== NECAB3 – N-terminal EF-hand calcium-binding protein 3, Homo sapiens ==

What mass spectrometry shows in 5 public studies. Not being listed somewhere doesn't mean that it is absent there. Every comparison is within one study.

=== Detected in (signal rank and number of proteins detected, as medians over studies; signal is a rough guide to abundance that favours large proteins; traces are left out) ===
  prefrontal cortex — no. 5700 of 8500 (1 study)

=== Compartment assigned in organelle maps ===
  cytosol (UniProt gives Golgi) — NCI-H727 cells

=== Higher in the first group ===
  10 mM FAC vs untreated, in human Huh7 hepatoma cells: quantified only in 10 mM FAC (n=4)
  10 mM FAC with copper vs untreated, in human Huh7 hepatoma cells: quantified only in 10 mM Cu-FAC (n=4)

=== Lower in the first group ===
  doxycycline-induced AFG3L2 E408Q vs uninduced (DMSO), in human HEK cells with inducible His-tagged AFG3L2: 2.2× (n=5)
  IFN-γ (48 h) vs no IFN-γ, both with negative control siRNA, in human NCI-H1944 lung adenocarcinoma cells: 1.5× (n=3)
  IFN-γ (24 h) vs no IFN-γ, both with PTP4A1 siRNA, in human NCI-H1944 lung adenocarcinoma cells: 1.5× (n=3)
  IFN-γ (48 h) vs no IFN-γ, both with PTP4A1 siRNA, in human NCI-H1944 lung adenocarcinoma cells: 1.7× (n=3)

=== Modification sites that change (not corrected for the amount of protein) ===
  S204 phosphorylation (Q96P71): 10% serum (10 min) vs untreated, in human ML-1 cells: 27× lower (n=4)